**Dysf, Dysferlin, Mus musculus**

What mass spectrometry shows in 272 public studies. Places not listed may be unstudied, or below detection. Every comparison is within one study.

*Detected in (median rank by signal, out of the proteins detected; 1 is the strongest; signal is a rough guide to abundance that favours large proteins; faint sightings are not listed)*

glomerular endothelial cells; rank 18 of 4000 (1 study)
liver endothelial cells; rank 55 of 4100 (1 study)
glomeruli; rank 140 of 9700 (1 study)
liver sinusoidal endothelial cells; rank 120 of 6500 (1 study)
kidney glomerulus; rank 180 of 8800 (1 study)
diaphragm; rank 310 of 6100 (1 study)
skeletal muscle endothelial cells; rank 110 of 810 (1 study)
muscle; rank 260 of 3500 (3 studies, 220 to 760)
bEnd.3 cells; rank 340 of 5300 (2 studies, 150 to 520)
cortical astrocytes; rank 380 of 6500 (1 study)
rectus femoris muscle; rank 260 of 2700 (1 study)
fibroblasts; rank 470 of 7900 (1 study)
heart endothelial cells; rank 150 of 820 (1 study)
calvaria; rank 510 of 4600 (1 study)
podocytes; rank 660 of 7400 (1 study)
heart infarct border zone; rank 480 of 2900 (1 study)
intestinal smooth muscle; rank 280 of 960 (1 study)
heart left ventricle; rank 430 of 2200 (5 studies, 250 to 950)
aortic root; rank 520 of 2400 (1 study)
glomerulus; rank 710 of 4200 (5 studies, 430 to 1400)
cerebral microvessels; rank 540 of 2300 (1 study)
heart; rank 690 of 3600 (33 studies, middle half 470 to 1300)
left atrium; rank 860 of 5300 (2 studies, 500 to 1200)
cardiomyocytes; rank 510 of 1800 (3 studies, 350 to 790)
intestinal crypt (Paneth cell-enriched); rank 400 of 1000 (1 study)
gastrocnemius muscle; rank 700 of 3100 (6 studies, 660 to 1100)
triceps brachii muscle; rank 580 of 2000 (1 study)
mini-oocytes; rank 1100 of 6000 (1 study)
right ventricle; rank 950 of 4800 (4 studies, 460 to 1500)
skeletal muscle; rank 810 of 3300 (15 studies, middle half 260 to 1000)
right atrium; rank 1100 of 5500 (2 studies, 730 to 1400)
NSC-34 cells; rank 1100 of 6300 (1 study)
tibialis anterior muscle; rank 660 of 2000 (3 studies, 640 to 760)
extensor digitorum longus muscle; rank 860 of 3400 (2 studies, 710 to 1000)
left ventricle; rank 1000 of 4700 (6 studies, 280 to 1500)
C2C12 myotubes; rank 1100 of 5300 (2 studies, 640 to 1600)
intestinal villus; rank 500 of 1000 (1 study)
soleus muscle; rank 1000 of 4500 (6 studies, 320 to 1400)
forebrain; rank 1400 of 7600 (1 study)
thoracic aorta; rank 1400 of 7900 (1 study)
sperm; rank 1000 of 4200 (1 study)
epididymal white adipose tissue; rank 1200 of 5500 (4 studies, 150 to 2100)
aorta; rank 1100 of 4000 (4 studies, 600 to 2100)
gonadal white adipocytes; rank 1600 of 7600 (1 study)
flexor digitorum brevis muscle; rank 730 of 1700 (1 study)
quadriceps muscle; rank 1000 of 3100 (3 studies, 350 to 1500)
back skin dermis; rank 780 of 1900 (1 study)
fetal liver HSPCs; rank 1100 of 3800 (1 study)
N9 microglia; rank 1500 of 6300 (1 study)
liver-recruited macrophages; rank 1300 of 4600 (1 study)
brown adipose tissue; rank 1300 of 4500 (10 studies, middle half 880 to 1900)
muscle-tendon junction; rank 1200 of 3400 (1 study)
3T3-L1 adipocytes; rank 1100 of 3000 (1 study)
superior mesenteric artery; rank 1100 of 2400 (1 study)
splenic red pulp macrophages; rank 1800 of 6400 (1 study)
visceral adipose tissue; rank 2100 of 8700 (1 study)
dorsal root ganglion; rank 2000 of 7900 (3 studies, 610 to 2700)
back skin; rank 1400 of 3600 (1 study)
aortic arch; rank 1000 of 1900 (2 studies, 540 to 1500)
ear dermis; rank 1000 of 2000 (1 study)
spleen; rank 2000 of 7500 (9 studies, middle half 1700 to 3700)
gonadal adipose tissue; rank 1900 of 6400 (1 study)
brain endothelial cells; rank 1400 of 3700 (6 studies, 490 to 2100)
lymph node fibroblastic reticular cells; rank 1300 of 2800 (1 study)
muscle stem cells; rank 1900 of 5900 (2 studies, 1800 to 1900)
subcutaneous white adipose tissue; rank 2100 of 7100 (2 studies, 1800 to 2400)
kidney; rank 1800 of 5500 (20 studies, middle half 1600 to 2300)
forepaw; rank 1500 of 3500 (1 study)
skeletal muscle fibers; rank 1100 of 1800 (1 study)
adipose tissue; rank 2100 of 6500 (1 study)
jejunum; rank 2300 of 7600 (2 studies, 1500 to 3100)
colon; rank 1800 of 4800 (7 studies, 1200 to 5300)
subcutaneous adipose tissue; rank 2200 of 6200 (2 studies, 1800 to 2600)
TtT/GF cells; rank 1200 of 2000 (1 study)
NIH-3T3 cells; rank 2100 of 5700 (3 studies, 520 to 2700)
small intestine; rank 2300 of 6000 (2 studies, 1700 to 2900)
sciatic nerve; rank 2500 of 6700 (4 studies, 1900 to 2800)
colon (Mus musculus with Citrobacter rodentium); rank 2100 of 4700 (1 study)
large intestine; rank 2700 of 7300 (1 study)
lung; rank 2500 of 6000 (14 studies, middle half 2000 to 3200)
tendon; rank 2000 of 3600 (1 study)
stomach; rank 2900 of 7700 (3 studies, 1700 to 3300)
embryonic fibroblasts; rank 2700 of 6500 (17 studies, middle half 1600 to 3400)
striatum; rank 3100 of 8800 (1 study)
liver; rank 2500 of 5700 (33 studies, middle half 1800 to 3700)
calvarial osteoblasts; rank 2500 of 4800 (1 study)
cortical cultures; rank 2400 of 4200 (1 study)
tenocytes; rank 2900 of 6200 (1 study)
lung fibroblasts; rank 3200 of 7100 (1 study)
cortical cultures (Mus musculus with Human alphaherpesvirus 1); rank 2500 of 4100 (1 study)
oocytes; rank 2800 of 4700 (2 studies, 1900 to 3700)
cardiac outflow tract; rank 3400 of 6200 (1 study)
pericytes; rank 3000 of 5000 (1 study)
proximal colon; rank 3300 of 5900 (1 study)
pancreatic islets; rank 3400 of 5900 (3 studies, 1800 to 4000)
ileum; rank 3400 of 6100 (1 study)
thymus; rank 3900 of 7900 (2 studies, 3000 to 4800)
kidney tubules; rank 3500 of 6100 (2 studies, 3400 to 3500)
pelvis; rank 3500 of 6100 (1 study)
bone marrow; rank 3900 of 7600 (2 studies, 2900 to 5000)
distal colon; rank 3600 of 6000 (1 study)
intestine; rank 4200 of 7600 (3 studies, 1500 to 4900)
mIMCD3 cells; rank 3600 of 5400 (1 study)
ovary; rank 4200 of 6900 (2 studies, 3000 to 5400)
forearm bone; rank 4000 of 6400 (1 study)
femur; rank 4000 of 6200 (1 study)
embryo head; rank 4600 of 7400 (1 study)
mammary xenograft tumor (Homo sapiens with Mus musculus); rank 4800 of 8100 (1 study)
somites; rank 4700 of 7500 (1 study)
pancreas; rank 4700 of 7000 (3 studies, 670 to 5500)
CD4+ T cells; rank 4800 of 7100 (1 study)
anterior presomitic mesoderm; rank 4900 of 7500 (1 study)

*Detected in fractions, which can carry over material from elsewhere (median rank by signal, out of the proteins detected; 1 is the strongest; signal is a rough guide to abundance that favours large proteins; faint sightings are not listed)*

gastrocnemius muscle, soluble fraction; rank 75 of 4300 (1 study)
dermal microvascular endothelial cells, extracellular vesicles; rank 75 of 3300 (1 study)
skeletal muscle, integral membranes; rank 44 of 1100 (1 study)
heart, membranes; rank 160 of 4900 (1 study)
heart, integral membranes; rank 140 of 1100 (1 study)
brain endothelial cells, extracellular vesicles; rank 380 of 4900 (1 study)
striatum, synaptic membranes; rank 310 of 3000 (1 study)
small intestinal epithelial cells, membranes; rank 460 of 6400 (1 study)
spleen, integral membranes; rank 270 of 2200 (1 study)
embryonic fibroblasts, membranes; rank 360 of 3700 (1 study)
placenta, extracellular vesicles; rank 230 of 1200 (1 study)
heart left ventricle, soluble fraction; rank 460 of 3800 (1 study)
skeletal muscle, soluble fraction; rank 450 of 3100 (1 study)
primary myoblasts, cytoplasm; rank 560 of 3800 (1 study)
brown adipose tissue, mitochondria; rank 610 of 4300 (1 study)
MC3T3-E1 cells, matrix vesicles; rank 380 of 1600 (1 study)
skeletal muscle, myofibrillar fraction; rank 310 of 1100 (1 study)
hippocampus, synaptic membranes; rank 520 of 2900 (1 study)
urinary bladder, integral membranes; rank 420 of 1800 (1 study)
heart, mitochondria; rank 470 of 2000 (1 study)
skeletal muscle, insoluble fraction; rank 460 of 1800 (1 study)
bone marrow, membranes; rank 1000 of 8900 (1 study)
prefrontal cortex, synaptic membranes; rank 660 of 3100 (1 study)
heart, decellularized extracellular matrix; rank 670 of 2600 (1 study)
brain microvessels, microvascular fragments; rank 2600 of 9100 (1 study)

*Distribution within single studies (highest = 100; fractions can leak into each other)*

right ventricle 100, left ventricle 83, left atrium 70, right atrium 45
glomerular endothelial cells 100, podocytes 1, mesangial cells 1
kidney 100, liver 53, brain 26
kidney 100, liver 60, brain 32
skeletal muscle 100, heart 80, stomach 58, subcutaneous white adipose tissue 56, down to brain 11
dorsal root ganglion 100, sciatic nerve 89, paw skin 39, dorsal spinal cord 22
fractions of 4T1 cells: 2800 g pellet 100, blebbisomes 34, large extracellular vesicles 24

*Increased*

obese vs lean mice, ultracentrifugation-isolated AdEVs — adipocyte-derived extracellular vesicles from epididymal white adipose tissue of male C57BL/6J mice, isolated by ultracentrifugation — 2.1-fold (n=4)
obese vs lean mice, SEC-isolated AdEVs — adipocyte-derived extracellular vesicles from epididymal white adipose tissue of male C57BL/6J mice, isolated by size-exclusion chromatography — 3.3-fold (n=4)
Zbed6 knockout vs wild type — C2C12 mouse myoblast cells — 2.4-fold
CYLD-deficient vs wild-type, day 3 of reprogramming — mouse embryonic fibroblasts and early iPSC colonies during reprogramming with Yamanaka factors — 2-fold (n=3)
MCD knockout vs wild type — heart of mice — 1.3-fold (n=3)
unilateral ureteral obstruction vs sham operation — kidney of adult mice — 5-fold (n=5)
Pkd1nl/nl vs wild type — extracted fraction of kidneys from mice — 4.4-fold (n=4)
HCC recurrence vs no recurrence — distant normal liver tissue of mice with hepatocellular carcinoma — 2.3-fold (n=7)
day 21 vs day 7 of osteogenic differentiation — matrix vesicles isolated from extracellular matrix of MC3T3-E1 mouse osteoblast cultures — 1.4-fold (n=3)
4F mini-oocytes (day 21) vs in vivo fully grown oocytes — oocyte-like cells (mini-oocytes) induced in culture from mouse embryonic stem cells vs fully grown oocytes collected from ovaries of mice — 14-fold (n=3)
8F mini-oocytes (day 21) vs in vivo fully grown oocytes — oocyte-like cells (mini-oocytes) induced in culture from mouse embryonic stem cells vs fully grown oocytes collected from ovaries of mice — 26-fold (n=3)
ERK inhibitor (24 h) vs DMSO — primary myoblasts isolated from mouse gastrocnemius muscle and expanded in culture — 28-fold (n=3)
homozygous R349P desmin knock-in vs wild type, type I fibers — laser-microdissected type I fibers of soleus and tibialis anterior muscle from mice — 2-fold (n=3)
homozygous R349P desmin knock-in vs wild type, type IIa fibers — laser-microdissected type IIa fibers of soleus and tibialis anterior muscle from mice — 2.2-fold (n=3)
cold (5 °C) vs thermoneutral (30 °C), 3 weeks — subcutaneous white adipose tissue of male C57BL/6J mice — 1.5-fold (n=5)

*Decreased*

smooth muscle Srf knockout vs Cre-negative control — whole aorta of Srf-floxed mice treated with tamoxifen — 1.7-fold (n=6)
sorafenib vs DMSO — C2C12 mouse myotubes — 2.3-fold (n=3)
Dysferlin knockout vs wild type, both after transverse aortic constriction — isolated left ventricular cardiomyocytes of adult mice — 5.7-fold (n=9)
geriatric vs young, both with control GFP adenovirus — muscle stem cells from geriatric mice, cultured for 72 h vs muscle stem cells from young mice, cultured for 72 h — quantified only in young GFP (n=3)
day 3 vs day 0 of reprogramming, wild-type — mouse embryonic fibroblasts and early iPSC colonies during reprogramming with Yamanaka factors — 2.9-fold (n=3)
day 3 vs day 0 of reprogramming, CYLD-deficient — mouse embryonic fibroblasts and early iPSC colonies during reprogramming with Yamanaka factors — 1.6-fold (n=3)
COX10 knockout vs wild type — gastrocnemius muscle of adult male mice — 1.6-fold (n=3)
medium from Atg7 knockout adipocytes vs medium from wild type adipocytes, both on high-fat diet — medium conditioned for 24 h by gonadal white adipose tissue adipocytes from high-fat-diet-fed mice — 3.3-fold (n=4)

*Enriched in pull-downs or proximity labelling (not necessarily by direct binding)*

TRF2 ChIP vs IgG ChIP — ChIP pull-downs of crosslinked chromatin from mouse liver — 130-fold (n=4)
CHD1 antibody pull-down vs IgG control pull-down — anti-CHD1 pull-downs of crosslinked chromatin from mouse prostate adenocarcinoma epithelial cells vs anti-IgG pull-downs of crosslinked chromatin from mouse prostate adenocarcinoma epithelial cells — quantified only in CHD1 RIME (n=2)
neurofascin-155-TurboID proximity labelling vs no-TurboID control — streptavidin pull-downs from sternocleidomastoid muscle of biotin-injected mice — quantified only in Nfasc-TurboID (n=2)

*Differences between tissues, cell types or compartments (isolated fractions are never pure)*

brain capillary fraction vs whole brain lysate — Mus musculus — 12-fold higher (n=4)
isolated brain endothelial cells vs full brain tissue — Mus musculus — 410-fold higher (n=4)
cerebellum vs hippocampus, males — Mus musculus synaptic membranes — 2.8-fold lower (n=4)
dorsal spinal cord vs dorsal root ganglia — Mus musculus — 4.5-fold lower (n=6)
kidney vs brain — Mus musculus — 3.8-fold higher (n=2)
kidney vs brain — Mus musculus — 3.1-fold higher (n=2)
liver vs brain — Mus musculus — 2-fold higher (n=2)
liver vs brain — Mus musculus — 1.9-fold higher (n=2)
mesangial cells vs endothelial cells — Mus musculus — 1200-fold lower (n=5)
nucleus vs whole cell input — mouse neural stem cells — 1.8-fold higher (n=4)
podocytes vs endothelial cells — Mus musculus — 130-fold lower (n=5)
right atrium vs right ventricle — heart tissue of mice — 2.2-fold lower (n=3)
tendon vs central muscle — soleus muscle of mice, dissected into parts — 1.9-fold lower (n=4)
tendon vs muscle-tendon junction — soleus muscle of mice, dissected into parts — 2.2-fold lower (n=4)

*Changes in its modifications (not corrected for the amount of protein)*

S193 phosphorylation (Q9ESD7): TNF vs untreated, both unstimulated — mouse 3T3-L1 adipocytes differentiated in culture — 2.4-fold lower (n=4)
S193 phosphorylation (Q9ESD7): human ULK1 re-expression vs vector control, both starved in HBSS — ULK1/ULK2 double knockout mouse embryonic fibroblasts — 5.1-fold lower (n=5)
Y199 phosphotyrosine (Q9ESD7): Fgfr2 lacking exon 18 vs full-length Fgfr2 — mouse NMuMG mammary epithelial cells stably expressing the indicated construct — 4-fold lower (n=3)